## Tc00.1047053506625.210 – HMG box domain-containing protein, Trypanosoma cruzi

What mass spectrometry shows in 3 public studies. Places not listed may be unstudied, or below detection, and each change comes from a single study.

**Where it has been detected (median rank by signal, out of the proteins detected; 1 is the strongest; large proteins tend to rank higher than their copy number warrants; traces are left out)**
- cultured cells (Trypanosoma cruzi with Rattus norvegicus)  #1500 of 3100 (1 study)
- cultured cells  #1400 of 2600 (2 studies, 1000 to 1800)
- cultured cells  #1300 of 1900 (1 study)
- amastigotes  #2200 of 4700 (1 study)
- epimastigotes  #4800 of 7500 (1 study)